## Chaetomium thermophilum CTHT_0028920 – Large ribosomal subunit protein mL38

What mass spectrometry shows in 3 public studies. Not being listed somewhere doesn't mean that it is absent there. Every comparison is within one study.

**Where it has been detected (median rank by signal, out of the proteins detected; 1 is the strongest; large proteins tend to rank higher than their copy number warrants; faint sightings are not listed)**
• mycelium: #660 of 3700 (1 study)
• cultured cells: #1000 of 5000 (1 study)

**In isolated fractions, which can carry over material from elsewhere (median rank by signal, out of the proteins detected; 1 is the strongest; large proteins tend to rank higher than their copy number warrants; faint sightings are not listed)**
• cultured cells, high-molecular-weight SEC fractions: #580 of 3000 (1 study)